## A0A0D9S3H8, Heterogeneous nuclear ribonucleoprotein A/B in Chlorocebus sabaeus

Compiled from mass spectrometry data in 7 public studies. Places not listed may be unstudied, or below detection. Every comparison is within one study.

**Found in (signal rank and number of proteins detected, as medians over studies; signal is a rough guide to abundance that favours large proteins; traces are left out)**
- COS-7 cells: rank 200 of 7900 (1 study)
- Vero E6 cells (Chlorocebus sabaeus with Severe acute respiratory syndrome coronavirus 2): rank 310 of 2900 (6 studies, 210 to 1200)
- Vero E6 cells: rank 1100 of 5100 (2 studies, 200 to 2000)